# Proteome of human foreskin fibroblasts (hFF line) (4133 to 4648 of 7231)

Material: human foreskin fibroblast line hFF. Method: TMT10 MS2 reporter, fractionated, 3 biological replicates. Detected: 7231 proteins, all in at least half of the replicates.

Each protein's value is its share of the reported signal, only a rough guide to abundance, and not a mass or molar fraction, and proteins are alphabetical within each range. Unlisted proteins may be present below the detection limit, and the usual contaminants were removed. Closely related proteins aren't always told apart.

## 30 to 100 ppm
  Palmitoyl-protein thioesterase ABHD10, mitochondrial (ABHD10)
  Abl interactor 1 (ABI1)
  Abl interactor 2 (ABI2)
  Tyrosine-protein kinase ABL1 (ABL1)
  Actin-binding LIM protein 1 (ABLIM1)
  BRISC complex subunit Abraxas 2 (ABRAXAS2)
  Medium-chain acyl-CoA ligase ACSF2, mitochondrial (ACSF2)
  Acylphosphatase-1 (ACYP1)
  2-aminoethanethiol dioxygenase (ADO)
  ADP-dependent glucokinase (ADPGK)
  Adipocyte enhancer-binding protein 1 (AEBP1)
  Protein argonaute-1 (AGO1)
  1-acyl-sn-glycerol-3-phosphate acyltransferase alpha (AGPAT1)
  1-acyl-sn-glycerol-3-phosphate acyltransferase epsilon (AGPAT5)
  Adenylate kinase 4, mitochondrial (AK4)
  A-kinase anchor protein 1, mitochondrial (AKAP1)
  Aldo-keto reductase family 1 member C1 (AKR1C1/AKR1C4)
  Delta-aminolevulinic acid dehydratase (ALAD)
  Dolichyl-phosphate beta-glucosyltransferase (ALG5)
  Alpha-1,2-mannosyltransferase ALG9 (ALG9)
  Centrosome-associated protein ALMS1 (ALMS1)
  Alsin (ALS2)
  E3 ubiquitin-protein ligase AMFR (AMFR)
  Anaphase-promoting complex subunit 2 (ANAPC2)
  Anaphase-promoting complex subunit 4 (ANAPC4)
  Ankyrin repeat and SAM domain-containing protein 1A (ANKS1A)
  AP-1 complex subunit gamma-like 2 (AP1G2)
  Apoptotic protease-activating factor 1 (APAF1)
  Adenomatous polyposis coli protein (APC)
  Methylthioribulose-1-phosphate dehydratase (APIP)
  Arfaptin-2 (ARFIP2)
  Armadillo repeat-containing X-linked protein 2 (ARMCX2)
  Armadillo repeat-containing X-linked protein 4 (ARMCX4)
  Actin-related protein 2/3 complex subunit 1A (ARPC1A)
  Arf-GAP with SH3 domain, ANK repeat and PH domain-containing protein 2 (ASAP2)
  Cyclic AMP-dependent transcription factor ATF-6 alpha (ATF6)
  Activating transcription factor 7-interacting protein 1 (ATF7IP)
  Autophagy-related protein 101 (ATG101)
  Sodium/potassium-transporting ATPase subunit beta-1 (ATP1B1)
  ATPase inhibitor, mitochondrial (ATP5IF1)
  Attractin (ATRN)
  BAR/IMD domain-containing adapter protein 2-like 1 (BAIAP2L1)
  Biglycan (BGN)
  RecQ-like DNA helicase BLM (BLM)
  Biogenesis of lysosome-related organelles complex 1 subunit 1 (BLOC1S1)
  Biogenesis of lysosome-related organelles complex 1 subunit 6 (BLOC1S6)
  Polycomb complex protein BMI-1 (BMI1)
  BCL2/adenovirus E1B 19 kDa protein-interacting protein 3-like (BNIP3L)
  Breast cancer type 1 susceptibility protein (BRCA1)
  Bromodomain-containing protein 7 (BRD7)
  Mitotic checkpoint serine/threonine-protein kinase BUB1 (BUB1)
  BUD13 homolog (BUD13)
  UPF0688 protein C1orf174 (C1orf174)
  UPF0690 protein C1orf52 (C1orf52)
  Complement C1s subcomponent (C1S)
  C2 domain-containing protein 2 (C2CD2)
  C2 calcium-dependent domain-containing protein 4C (C2CD4C)
  Calcineurin-binding protein cabin-1 (CABIN1)
  Calcium-regulated heat-stable protein 1 (CARHSP1)
  Carnosine N-methyltransferase (CARNMT1)
  CARS
  Caspase-1 (CASP1)
  Mitochondrial potassium channel (CCDC51)
  Thyroid transcription factor 1-associated protein 26 (CCDC59)
  Cyclin-K (CCNK)
  Cyclin-T1 (CCNT1)
  Lymphocyte function-associated antigen 3 (CD58)
  CD99 antigen-like protein 2 (CD99L2)
  Hsp90 co-chaperone Cdc37-like 1 (CDC37L1)
  Cell division cycle-associated 7-like protein (CDCA7L)
  Cadherin-6 (CDH6)
  Cyclin-dependent kinase 4 (CDK4)
  Cyclin-dependent kinase 5 (CDK5)
  CDK5 regulatory subunit-associated protein 2 (CDK5RAP2)
  Threonylcarbamoyladenosine tRNA methylthiotransferase (CDKAL1)
  CDKN2AIP N-terminal-like protein (CDKN2AIPNL)
  Centrosomal protein of 170 kDa protein B (CEP170B)
  Centrosomal protein of 192 kDa (CEP192)
  Centrosomal protein 43 (CEP43)
  Ceramide synthase 2 (CERS2)
  Cilia- and flagella-associated protein 36 (CFAP36)
  CGG triplet repeat-binding protein 1 (CGGBP1)
  Chromatin assembly factor 1 subunit B (CHAF1B)
  Mitochondrial intermembrane space import and assembly protein 40 (CHCHD4)
  Rab proteins geranylgeranyltransferase component A 1 (CHM)
  Muscarinic acetylcholine receptor M2 (CHRM2)
  Carbohydrate sulfotransferase 14 (CHST14)
  Probable cytosolic iron-sulfur protein assembly protein CIAO1 (CIAO1)
  Protein CMSS1 (CMSS1)
  CCR4-NOT transcription complex subunit 4 (CNOT4)
  CCR4-NOT transcription complex subunit 8 (CNOT8)
  Conserved oligomeric Golgi complex subunit 8 (COG8)
  COMM domain-containing protein 1 (COMMD1)
  COP9 signalosome complex subunit 7b (COPS7B)
  Atypical kinase COQ8B, mitochondrial (COQ8B)
  Ubiquinone biosynthesis protein COQ9, mitochondrial (COQ9)
  Protein cereblon (CRBN)
  Casein kinase I isoform gamma-1 (CSNK1G1/CSNK1G3)
  C-terminal-binding protein 2 (CTBP2)
  RNA polymerase II subunit A C-terminal domain phosphatase (CTDP1)
  Cystathionine gamma-lyase (CTH)
  Cullin-7 (CUL7)
  Pre-mRNA-splicing factor CWC25 homolog (CWC25)
  Spliceosome-associated protein CWC27 homolog (CWC27)
  CWF19-like protein 2 (CWF19L2)
  CXXC-type zinc finger protein 1 (CXXC1)
  Disheveled-associated activator of morphogenesis 1 (DAAM1)
  Dolichyl-diphosphooligosaccharide--protein glycosyltransferase subunit DAD1 (DAD1)
  Lariat debranching enzyme (DBR1)
  DDB1- and CUL4-associated factor 1 (DCAF1)
  mRNA-decapping enzyme 1B (DCP1B)
  D-dopachrome decarboxylase (DDT/DDTL)
  Probable ATP-dependent RNA helicase DDX10 (DDX10)
  Probable ATP-dependent RNA helicase DDX52 (DDX52)
  D-glutamate cyclase, mitochondrial (DGLUCY)
  Deoxyguanosine kinase, mitochondrial (DGUOK)
  7-dehydrocholesterol reductase (DHCR7)
  Deoxyhypusine synthase (DHPS)
  Dehydrogenase/reductase SDR family member 7B (DHRS7B)
  2-oxoadipate dehydrogenase complex component E1 (DHTKD1)
  Disco-interacting protein 2 homolog C (DIP2C)
  Divergent protein kinase domain 2A (DIPK2A)
  DNA replication ATP-dependent helicase/nuclease DNA2 (DNA2)
  DnaJ homolog subfamily A member 3, mitochondrial (DNAJA3)
  DnaJ homolog subfamily B member 2 (DNAJB2)
  DnaJ homolog subfamily B member 5 (DNAJB5)
  Dedicator of cytokinesis protein 6 (DOCK6)
  Zinc finger protein ubi-d4 (DPF2)
  Diphthine--ammonia ligase (DPH6)
  Dolichol-phosphate mannosyltransferase subunit 3 (DPM3)
  Dual specificity protein phosphatase 12 (DUSP12)
  Dymeclin (DYM)
  Dynein light chain 1, cytoplasmic (DYNLL1)
  Dynein light chain roadblock-type 1 (DYNLRB1/DYNLRB2)
  Dual specificity tyrosine-phosphorylation-regulated kinase 1A (DYRK1A)
  Transcription factor E2F4 (E2F4)
  Delta(3,5)-Delta(2,4)-dienoyl-CoA isomerase, mitochondrial (ECH1)
  Ephrin-B2 (EFNB2)
  Protein EFR3 homolog A (EFR3A)
  Eukaryotic translation initiation factor 3 subunit K (EIF3K)
  RNA polymerase II elongation factor ELL (ELL)
  Very long chain fatty acid elongase 5 (ELOVL5)
  ER membrane protein complex subunit 4 (EMC4)
  BRCA2-interacting transcriptional repressor EMSY (EMSY)
  Autotaxin (ENPP2)
  Protein 4.1 (EPB41)
  Band 4.1-like protein 1 (EPB41L1)
  Band 4.1-like protein 5 (EPB41L5)
  Mammalian ependymin-related protein 1 (EPDR1)
  Ephrin type-A receptor 4 (EPHA4)
  Transcription factor ETV6 (ETV6)
  Ecotropic viral integration site 5 protein homolog (EVI5)
  Exosome complex component RRP4 (EXOSC2)
  Histone-lysine N-methyltransferase EZH2 (EZH2)
  Protein FAM193A (FAM193A)
  Protein FAM210A (FAM210A)
  Fibrosin-1-like protein (FBRSL1)
  F-box/LRR-repeat protein 18 (FBXL18)
  F-box only protein 22 (FBXO22)
  F-BAR and double SH3 domains protein 1 (FCHSD1)
  Tyrosine-protein kinase Fer (FER)
  FYVE, RhoGEF and PH domain-containing protein 4 (FGD4)
  Fibroblast growth factor receptor 1 (FGFR1)
  FAD synthase (FLAD1)
  Formin like 1 (FMNL1)
  Formin-like protein 3 (FMNL3)
  Forkhead box protein K2 (FOXK2)
  Fibronectin type III and SPRY domain-containing protein 1 (FSD1)
  Frizzled-1 (FZD1)
  Frizzled-7 (FZD7)
  GA-binding protein subunit beta-1 (GABPB1)
  Glutaryl-CoA dehydrogenase, mitochondrial (GCDH)
  Ganglioside-induced differentiation-associated protein 1 (GDAP1)
  Growth/differentiation factor 15 (GDF15)
  Gem-associated protein 2 (GEMIN2)
  ADP-ribosylation factor-binding protein GGA3 (GGA3)
  GH3 domain-containing protein (GHDC)
  DNA replication complex GINS protein PSF3 (GINS3)
  mRNA export factor GLE1 (GLE1)
  Glucocorticoid modulatory element-binding protein 2 (GMEB2)
  Mannose-1-phosphate guanylyltransferase catalytic subunit beta (GMPPB)
  Guanine nucleotide-binding protein G(I)/G(S)/G(O) subunit gamma-5 (GNG5)
  Glucosamine-6-phosphate deaminase 2 (GNPDA2)
  G protein pathway suppressor 2 (GPS2)
  Glutathione peroxidase 7 (GPX7)
  Protein GREB1 (GREB1)
  Maleylacetoacetate isomerase (GSTZ1)
  Transcription initiation factor IIA subunit 2 (GTF2A2)
  Transcription initiation factor IIB (GTF2B)
  General transcription factor IIE subunit 1 (GTF2E1)
  Transcription initiation factor IIE subunit beta (GTF2E2)
  Intracellular hyaluronan-binding protein 4 (HABP4)
  Guanosine-3',5'-bis(diphosphate) 3'-pyrophosphohydrolase MESH1 (HDDC3)
  3-hydroxyisobutyrate dehydrogenase, mitochondrial (HIBADH)
  High mobility group protein B3 (HMGB3)
  3-hydroxy-3-methylglutaryl-coenzyme A reductase (HMGCR)
  High mobility group nucleosome-binding domain-containing protein 3 (HMGN3)
  GTPase HRas (HRAS)
  Heat shock factor protein 1 (HSF1)
  Heat shock protein beta-6 (HSPB6)
  Heat shock protein beta-8 (HSPB8)
  Intraflagellar transport protein 88 homolog (IFT88)
  Insulin-like growth factor-binding protein 4 (IGFBP4)
  Chromatin-remodeling ATPase INO80 (INO80)
  Integrator complex subunit 12 (INTS12)
  Integrator complex subunit 6 (INTS6)
  Influenza virus NS1A-binding protein (IVNS1ABP)
  Junction-mediating and -regulatory protein (JMY)
  Jupiter microtubule associated homolog 1 (JPT1)
  Transcription factor JunD (JUND)
  Kalirin (KALRN)
  Katanin p80 WD40 repeat-containing subunit B1 (KATNB1)
  BTB/POZ domain-containing protein KCTD3 (KCTD3)
  Lysine-specific demethylase 5C (KDM5C)
  Uncharacterized protein KIAA1671 (KIAA1671)
  Uncharacterized protein KIAA2013 (KIAA2013)
  Kinesin heavy chain isoform 5A (KIF5A)
  Kelch-like protein 12 (KLHL12)
  Lysine-rich nucleolar protein 1 (KNOP1)
  Ragulator complex protein LAMTOR1 (LAMTOR1)
  LIM and calponin homology domains-containing protein 1 (LIMCH1)
  Protein lin-7 homolog C (LIN7C)
  G-protein coupled receptor-associated protein LMBRD2 (LMBRD2)
  Lysyl oxidase homolog 1 (LOXL1)
  Lysyl oxidase homolog 4 (LOXL4)
  Lysophosphatidylcholine acyltransferase 1 (LPCAT1)
  Phosphatidate phosphatase LPIN2 (LPIN2)
  Low-density lipoprotein receptor-related protein 8 (LRP8)
  Leucine-rich repeat-containing protein 41 (LRRC41)
  Volume-regulated anion channel subunit LRRC8C (LRRC8C)
  Leucine-rich repeat and WD repeat-containing protein 1 (LRWD1)
  Limbic system-associated membrane protein (LSAMP)
  Protein MAK16 homolog (MAK16)
  Mitogen-activated protein kinase kinase kinase 7 (MAP3K7)
  E3 ubiquitin-protein ligase MARCHF6 (MARCHF6)
  MARCKS-related protein (MARCKSL1)
  Serine/threonine-protein kinase MARK2 (MARK2)
  Protein max (MAX)
  Methyl-CpG-binding domain protein 3 (MBD3)
  Methyl-CpG-binding domain protein 4 (MBD4)
  Mitochondrial calcium uniporter regulator 1 (MCUR1)
  Mediator of RNA polymerase II transcription subunit 15 (MED15)
  Mediator of RNA polymerase II transcription subunit 22 (MED22)
  Mediator of RNA polymerase II transcription subunit 4 (MED4)
  Mediator of RNA polymerase II transcription subunit 6 (MED6)
  Muskelin (MKLN1)
  Corrinoid adenosyltransferase MMAB (MMAB)
  ER membrane protein complex subunit 5 (MMGT1)
  Multiple myeloma tumor-associated protein 2 (MMTAG2)
  Vacuolar fusion protein MON1 homolog B (MON1B)
  ATPase MORC2 (MORC2)
  M-phase phosphoprotein 6 (MPHOSPH6)
  Mannose-6-phosphate isomerase (MPI)
  rRNA methyltransferase 3, mitochondrial (MRM3)
  Large ribosomal subunit protein uL13m (MRPL13)
  Large ribosomal subunit protein uL15m (MRPL15)
  Large ribosomal subunit protein uL16m (MRPL16)
  Large ribosomal subunit protein uL2m (MRPL2)
  Large ribosomal subunit protein bL28m (MRPL28)
  Large ribosomal subunit protein mL50 (MRPL50)
  Small ribosomal subunit protein uS12m (MRPS12)
  Large ribosomal subunit protein mL65 (MRPS30)
  Methionine-R-sulfoxide reductase B2, mitochondrial (MSRB2)
  Metastasis-associated protein MTA3 (MTA3)
  Mitochondrial carrier homolog 1 (MTCH1)
  Mitochondrial ribosome-associated GTPase 1 (MTG1)
  Methionine synthase reductase (MTRR)
  Metaxin-3 (MTX3)
  Myosin light chain 3 (MYL3/MYL1)
  Mitotic-spindle organizing protein 2B (MZT2B/MZT2A)
  N-alpha-acetyltransferase 16, NatA auxiliary subunit (NAA16)
  Nicotinate phosphoribosyltransferase (NAPRT)
  NCK-interacting protein with SH3 domain (NCKIPSD)
  NADH dehydrogenase [ubiquinone] 1 alpha subcomplex subunit 12 (NDUFA12)
  Complex I intermediate-associated protein 30, mitochondrial (NDUFAF1)
  NADH dehydrogenase [ubiquinone] 1 alpha subcomplex assembly factor 3 (NDUFAF3)
  Protein arginine methyltransferase NDUFAF7, mitochondrial (NDUFAF7)
  NADH dehydrogenase [ubiquinone] 1 beta subcomplex subunit 11, mitochondrial (NDUFB11)
  NADH dehydrogenase [ubiquinone] 1 beta subcomplex subunit 3 (NDUFB3)
  NADH dehydrogenase [ubiquinone] 1 beta subcomplex subunit 7 (NDUFB7)
  NADH dehydrogenase [ubiquinone] 1 beta subcomplex subunit 9 (NDUFB9)
  NADH dehydrogenase [ubiquinone] iron-sulfur protein 5 (NDUFS5)
  Nectin-3 (NECTIN3)
  Neuronal growth regulator 1 (NEGR1)
  Cysteine desulfurase (NFS1)
  Neuroguidin (NGDN)
  Nischarin (NISCH)
  NmrA-like family domain-containing protein 1 (NMRAL1)
  Nucleolar protein 3 (NOL3)
  NOP protein chaperone 1 (NOPCHAP1)
  Ribosome biogenesis protein NSA2 homolog (NSA2)
  E3 SUMO-protein ligase NSE2 (NSMCE2)
  Non-structural maintenance of chromosomes element 3 homolog (NSMCE3)
  Diphosphoinositol polyphosphate phosphohydrolase 3-beta (NUDT11)
  NAD-capped RNA hydrolase NUDT12 (NUDT12)
  Tudor-interacting repair regulator protein (NUDT16L1)
  Bis(5'-nucleosyl)-tetraphosphatase [asymmetrical] (NUDT2)
  Nucleoporin Nup43 (NUP43)
  Nuclear transport factor 2 (NUTF2)
  OCIA domain-containing protein 2 (OCIAD2)
  Opioid growth factor receptor (OGFR)
  Origin recognition complex subunit 3 (ORC3)
  Oxysterol-binding protein-related protein 11 (OSBPL11)
  Deubiquitinase OTUD6B (OTUD6B)
  Mitochondrial inner membrane protein OXA1L (OXA1L)
  Serine/threonine-protein kinase PAK 4 (PAK4)
  Pre-B-cell leukemia transcription factor 1 (PBX1/PBX3)
  mRNA (2'-O-methyladenosine-N(6)-)-methyltransferase (PCIF1)
  p53 and DNA damage-regulated protein 1 (PDRG1)
  Peflin (PEF1)
  Peroxisomal ATPase PEX1 (PEX1)
  Peroxisomal targeting signal 1 receptor (PEX5)
  Geranylgeranyl transferase type-1 subunit beta (PGGT1B)
  Phosphatase and actin regulator 2 (PHACTR2)
  PHD finger protein 14 (PHF14)
  PHD finger protein 23 (PHF23)
  Pleckstrin homology-like domain family A member 2 (PHLDA2)
  GPI-anchor transamidase component PIGS (PIGS)
  Type 1 phosphatidylinositol 4,5-bisphosphate 4-phosphatase (PIP4P1)
  Putative PIP5K1A and PSMD4-like protein (PIPSL)
  E3 ubiquitin-protein ligase Praja-1 (PJA1)
  Pleckstrin homology domain-containing family B member 2 (PLEKHB2)
  Perilipin-2 (PLIN2)
  Serine/threonine-protein kinase PLK1 (PLK1)
  Plexin-D1 (PLXND1)
  Mismatch repair endonuclease PMS2 (PMS2)
  DNA-directed RNA polymerases I and III subunit RPAC1 (POLR1C)
  DNA-directed RNA polymerase, mitochondrial (POLRMT)
  Protection of telomeres protein 1 (POT1)
  Protoporphyrinogen oxidase (PPOX)
  Serine/threonine-protein phosphatase PP1-gamma catalytic subunit (PPP1CC)
  E3 ubiquitin-protein ligase PPP1R11 (PPP1R11)
  Serine/threonine-protein phosphatase 2A catalytic subunit beta isoform (PPP2CB)
  Serine/threonine-protein phosphatase 2A regulatory subunit B'' subunit beta (PPP2R3B)
  Serine/threonine-protein phosphatase 2A 56 kDa regulatory subunit epsilon isoform (PPP2R5E)
  Serine/threonine-protein phosphatase 4 catalytic subunit (PPP4C)
  Proline-rich protein PRCC (PRCC)
  Guanine nucleotide-exchange factor SEC12 (PREB)
  Serine/threonine-protein kinase D1 (PRKD1)
  PRKR-interacting protein 1 (PRKRIP1)
  Protein arginine N-methyltransferase 3 (PRMT3)
  Mitochondrial ribonuclease P catalytic subunit (PRORP)
  Pre-mRNA-splicing factor 38B (PRPF38B)
  Protein prune homolog 2 (PRUNE2)
  Proteasome subunit beta type-4 (PSMB4)
  Proteasome assembly chaperone 2 (PSMG2)
  Proline-serine-threonine phosphatase-interacting protein 2 (PSTPIP2)
  Polypyrimidine tract-binding protein 3 (PTBP3)
  N-acetyltaurine hydrolase (PTER)
  Prostaglandin F2 receptor negative regulator (PTGFRN)
  Prostaglandin reductase 2 (PTGR2)
  Tyrosine-protein phosphatase non-receptor type 9 (PTPN9)
  Receptor-type tyrosine-protein phosphatase gamma (PTPRG)
  Peptidyl-tRNA hydrolase 2, mitochondrial (PTRH2)
  Putative peptidyl-tRNA hydrolase PTRHD1 (PTRHD1)
  Pyrroline-5-carboxylate reductase 2 (PYCR2)
  Pyridine nucleotide-disulfide oxidoreductase domain-containing protein 1 (PYROXD1)
  Glutamyl-tRNA(Gln) amidotransferase subunit A, mitochondrial (QRSL1)
  Glutamine and serine-rich protein 1 (QSER1)
  Rab11 family-interacting protein 1 (RAB11FIP1)
  Geranylgeranyl transferase type-2 subunit beta (RABGGTB)
  Guanine nucleotide exchange factor MSS4 (RABIF)
  Rab-like protein 3 (RABL3)
  Helicase ARIP4 (RAD54L2)
  Retinoic acid-induced protein 1 (RAI1)
  Ribosomal biogenesis factor (RBIS)
  Rabenosyn-5 (RBSN)
  E3 ubiquitin-protein ligase RBX1 (RBX1)
  REST corepressor 2 (RCOR2)
  RELT-like protein 1 (RELL1)
  RNA exonuclease 4 (REXO4)
  Regulator of G-protein signaling 19 (RGS19/RGS17/RGS20)
  Inactive rhomboid protein 2 (RHBDF2)
  Rho-related GTP-binding protein RhoB (RHOB)
  Rho-related BTB domain-containing protein 3 (RHOBTB3)
  Mitochondrial Rho GTPase 2 (RHOT2)
  Rhophilin-2 (RHPN2/RHPN2P1)
  2-iminobutanoate/2-iminopropanoate deaminase (RIDA)
  Ribosomal oxygenase 2 (RIOX2)
  Regulator of MON1-CCZ1 complex (RMC1)
  Regulator of microtubule dynamics protein 1 (RMDN1)
  RecQ-mediated genome instability protein 2 (RMI2)
  Ribonuclease H2 subunit A (RNASEH2A)
  E3 ubiquitin-protein ligase RNF169 (RNF169)
  Pseudouridylate synthase RPUSD2 (RPUSD2)
  Retrotransposon Gag-like protein 8A (RTL8A/RTL8C/RTL8B)
  RING1 and YY1-binding protein (RYBP)
  Small COPII coat GTPase SAR1B (SAR1B)
  Secretory carrier-associated membrane protein 1 (SCAMP1)
  Scavenger receptor class F member 2 (SCARF2)
  Stromal cell-derived factor 2 (SDF2)
  Serine dehydratase-like (SDSL)
  Protein transport protein Sec24A (SEC24A)
  Septin-10 (SEPTIN10)
  Septin-5 (SEPTIN5)
  14-3-3 protein sigma (SFN)
  Splicing factor, suppressor of white-apricot homolog (SFSWAP)
  Vesicle transport protein SFT2B (SFT2D2)
  SH3 domain-binding protein 1 (SH3BP1/BARGIN)
  E3 ubiquitin-protein ligase SH3RF1 (SH3RF1)
  Src homology 2 domain containing F (SHF)
  Sedoheptulokinase (SHPK)
  Sialate O-acetylesterase (SIAE)
  Natural resistance-associated macrophage protein 2 (SLC11A2)
  Reduced folate transporter (SLC19A1)
  Mitochondrial ornithine transporter 1 (SLC25A15)
  Solute carrier family 25 member 32 (SLC25A32)
  Mitochondrial outer membrane protein SLC25A46 (SLC25A46)
  Long-chain fatty acid transport protein 1 (SLC27A1)
  Solute carrier family 2, facilitated glucose transporter member 10 (SLC2A10)
  Metal cation symporter ZIP14 (SLC39A14)
  Anion exchange protein 2 (SLC4A2)
  Solute carrier family 67 member A1 (SLC67A1)
  Sodium/hydrogen exchanger 1 (SLC9A1)
  Slit homolog 2 protein (SLIT2)
  Small acidic protein (SMAP)
  Stromal membrane-associated protein 2 (SMAP2)
  SWI/SNF-related matrix-associated actin-dependent regulator of chromatin subfamily A member 2 (SMARCA2)
  SWI/SNF-related matrix-associated actin-dependent regulator of chromatin subfamily A-like protein 1 (SMARCAL1)
  Nonsense-mediated mRNA decay factor SMG8 (SMG8)
  Survival motor neuron protein (SMN1)
  Sorting nexin-15 (SNX15)
  Sorting nexin-30 (SNX30)
  Sorbitol dehydrogenase (SORD)
  Ankyrin repeat domain-containing protein SOWAHC (SOWAHC)
  Transcription factor Sp1 (SP1)
  Transcription factor Sp3 (SP3)
  Protein Spindly (SPDL1)
  Serine/arginine-rich splicing factor 5 (SRSF5)
  Protein SSXT (SS18)
  Stanniocalcin-2 (STC2)
  Serine/threonine-protein kinase 38-like (STK38L)
  Stathmin-2 (STMN2)
  Syntaxin-binding protein 6 (STXBP6)
  ATP-dependent RNA helicase SUPV3L1, mitochondrial (SUPV3L1)
  Polycomb protein SUZ12 (SUZ12)
  Synaptic vesicle glycoprotein 2A (SV2A)
  Synaptophysin-like protein 1 (SYPL1)
  TGF-beta-activated kinase 1 and MAP3K7-binding protein 1 (TAB1)
  Transcription initiation factor TFIID subunit 1 (TAF1/TAF1L)
  TAF6-like RNA polymerase II p300/CBP-associated factor-associated factor 65 kDa subunit 6L (TAF6L)
  Transcription initiation factor TFIID subunit 7 (TAF7)
  RISC-loading complex subunit TARBP2 (TARBP2)
  Protein TASOR 2 (TASOR2)
  TBC1 domain family member 17 (TBC1D17)
  Tudor domain-containing protein 7 (TDRD7)
  Terminal nucleotidyltransferase 4B (TENT4B)
  Testis-expressed protein 264 (TEX264)
  Alpha-globin transcription factor CP2 (TFCP2)
  Mitochondrial import inner membrane translocase subunit Tim8 B (TIMM8B)
  Translation machinery-associated protein 7 (TMA7)
  Protein lifeguard 3 (TMBIM1)
  Transmembrane protein 41A (TMEM41A)
  Tumor necrosis factor alpha-induced protein 2 (TNFAIP2)
  Tumor necrosis factor receptor superfamily member 10B (TNFRSF10B)
  Tumor necrosis factor receptor superfamily member 10D (TNFRSF10D)
  Tensin-2 (TNS2)
  Mitochondrial import receptor subunit TOM22 homolog (TOMM22)
  Tonsoku-like protein (TONSL)
  Torsin-1A (TOR1A)
  Torsin-1B (TOR1B)
  Transformer-2 protein homolog alpha (TRA2A)
  TNF receptor-associated factor 2 (TRAF2)
  Trafficking protein particle complex subunit 13 (TRAPPC13)
  Trafficking protein particle complex subunit 5 (TRAPPC5)
  E3 ubiquitin-protein ligase TRIM22 (TRIM22)
  tRNA (uracil-5-)-methyltransferase homolog A (TRMT2A)
  CCA tRNA nucleotidyltransferase 1, mitochondrial (TRNT1)
  Trophinin (TRO)
  Pseudouridylate synthase TRUB1 (TRUB1)
  tRNA-splicing endonuclease subunit Sen54 (TSEN54)
  Testis-specific Y-encoded-like protein 4 (TSPYL4)
  Tetratricopeptide repeat protein 21B (TTC21B)
  Tetratricopeptide repeat protein 5 (TTC5)
  Transcription termination factor 2 (TTF2)
  Tubulin alpha-4A chain (TUBA4A)
  Tubulin beta-4A chain (TUBB4A)
  Thioredoxin domain-containing protein 9 (TXNDC9)
  Ubiquitin-ribosomal protein eL40 fusion protein (UBA52)
  Ubiquitin-conjugating enzyme E2 D1 (UBE2D1)
  Ubiquitin-conjugating enzyme E2 G1 (UBE2G1)
  Ubiquitin-conjugating enzyme E2 J1 (UBE2J1)
  Ubiquitin-conjugating enzyme E2 R2 (UBE2R2)
  Ubiquitin-conjugating enzyme E2 variant 2 (UBE2V2)
  Uridine-cytidine kinase-like 1 (UCKL1)
  E3 ubiquitin-protein ligase UHRF2 (UHRF2)
  Protein unc-119 homolog B (UNC119B)
  Regulator of nonsense transcripts 3B (UPF3B)
  Unconventional prefoldin RPB5 interactor 1 (URI1)
  Upstream stimulatory factor 2 (USF2)
  Ubiquitin carboxyl-terminal hydrolase 22 (USP22)
  UV radiation resistance-associated gene protein (UVRAG)
  Vacuolar ATPase assembly protein VMA12 (VMA12)
  Vacuolar protein sorting-associated protein 51 homolog (VPS51)
  WW domain-containing adapter protein with coiled-coil (WAC)
  Tryptophan--tRNA ligase, mitochondrial (WARS2)
  Actin-binding protein WASF1 (WASF1)
  WD repeat-containing protein 41 (WDR41)
  WD repeat domain phosphoinositide-interacting protein 4 (WDR45)
  GATOR2 complex protein WDR59 (WDR59)
  WD repeat-containing protein 81 (WDR81)
  Wee1-like protein kinase (WEE1)
  Exportin-6 (XPO6)
  YEATS domain-containing protein 4 (YEATS4)
  Zinc finger and BTB domain-containing protein 1 (ZBTB1)
  Zinc finger CCCH domain-containing protein 3 (ZC3H3)
  Zinc finger CCHC domain-containing protein 17 (ZCCHC17)
  Palmitoyltransferase ZDHHC20 (ZDHHC20)
  Palmitoyltransferase ZDHHC5 (ZDHHC5)
  Zinc finger E-box-binding homeobox 1 (ZEB1)
  Abscission/NoCut checkpoint regulator (ZFYVE19)
  Zinc finger protein 330 (ZNF330)
  Zinc finger protein 512B (ZNF512B)
  Zinc finger protein 516 (ZNF516)
  Protein zyg-11 homolog B (ZYG11B)
  ZZ-type zinc finger-containing protein 3 (ZZZ3)